# PE P-18:1_22:2

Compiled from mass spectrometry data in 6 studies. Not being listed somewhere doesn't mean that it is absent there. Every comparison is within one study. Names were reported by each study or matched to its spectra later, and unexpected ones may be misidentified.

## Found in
bone marrow-derived macrophages (Mus musculus); 2 studies
1771 cells (Canis lupus familiaris); 1 study
17CM98 cells (Canis lupus familiaris); 1 study
Abram cells (Canis lupus familiaris); 1 study
Angus cells (Canis lupus familiaris); 1 study
Bliley cells (Canis lupus familiaris); 1 study
C2 cells (Canis lupus familiaris); 1 study
CML10C2 cells (Canis lupus familiaris); 1 study
CML6M cells (Canis lupus familiaris); 1 study
CMT12 cells (Canis lupus familiaris); 1 study
CMT27 cells (Canis lupus familiaris); 1 study
CTAC cells (Canis lupus familiaris); 1 study
Cindy-HSA cells (Canis lupus familiaris); 1 study
D17 cells (Canis lupus familiaris); 1 study
DH82 cells (Canis lupus familiaris); 1 study
Den-HSA cells (Canis lupus familiaris); 1 study
Gracie cells (Canis lupus familiaris); 1 study
HMPOS cells (Canis lupus familiaris); 1 study
Jones cells (Canis lupus familiaris); 1 study
McKinley cells (Canis lupus familiaris); 1 study
Moresco cells (Canis lupus familiaris); 1 study
Nike cells (Canis lupus familiaris); 1 study
OS24 cells (Canis lupus familiaris); 1 study
OSA8 cells (Canis lupus familiaris); 1 study
PARKS cells (Canis lupus familiaris); 1 study
SB cells (Canis lupus familiaris); 1 study
STSA-1 cells (Canis lupus familiaris); 1 study
Tyler1 cells (Canis lupus familiaris); 1 study
Tyler2 cells (Canis lupus familiaris); 1 study
Yamane cells (Canis lupus familiaris); 1 study
HEK293 cells (Homo sapiens); 1 study
MCF-7 cells (Homo sapiens); 1 study
A549 cells (Homo sapiens); 1 study

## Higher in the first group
bone marrow-derived macrophages from male C57BL/6J mice; TLR2 ligand (48 h) vs no ligand, both preloaded with acetylated LDL: 1.7× (n=4)
bone marrow-derived macrophages from male C57BL/6J mice; TLR7 ligand (48 h) vs no ligand, both preloaded with acetylated LDL: 1.7× (n=4)
bone marrow-derived macrophages from male C57BL/6J mice; TLR9 ligand (48 h) vs no ligand, both preloaded with acetylated LDL: 2× (n=4)

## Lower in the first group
bone marrow-derived macrophages from male C57BL/6J mice; acetylated LDL preload vs untreated: 2.1× (n=4)
bone marrow-derived macrophages from male C57BL/6J mice; TLR3 ligand (48 h) vs untreated: 1.5× (n=4)
bone marrow-derived macrophages differentiated in culture from C57BL/6J mice; TLR3 ligand (48 h) vs untreated: 1.7× (n=4)
bone marrow-derived macrophages from C57BL/6J mice, wild-type; TLR4 ligand plus interferon-gamma vs untreated: 1.6× (n=4)
bone marrow-derived macrophages from C57BL/6J mice, IFNAR knockout; TLR4 ligand plus interferon-gamma vs untreated, in IFNAR knockout cells: 3.6× (n=4)